Mycolicibacterium smegmatis MSMEG_2679 Winged helix-turn-helix domain-containing protein [A0QVS6]

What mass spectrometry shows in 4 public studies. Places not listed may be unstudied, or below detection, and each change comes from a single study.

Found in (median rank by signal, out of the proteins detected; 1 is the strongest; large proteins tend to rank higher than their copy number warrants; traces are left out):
cultured cells  #1700 of 3600 (4 studies, 1600 to 1800)

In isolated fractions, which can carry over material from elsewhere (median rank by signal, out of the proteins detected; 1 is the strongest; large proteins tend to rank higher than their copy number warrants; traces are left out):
cultured cells, ribosomes  #640 of 3100 (1 study)

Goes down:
heat shock 45 °C for 3 h vs 37 °C, wild type [Mycolicibacterium smegmatis MC2 155 cultures grown in 7H9 medium]: 1.7x (n=3)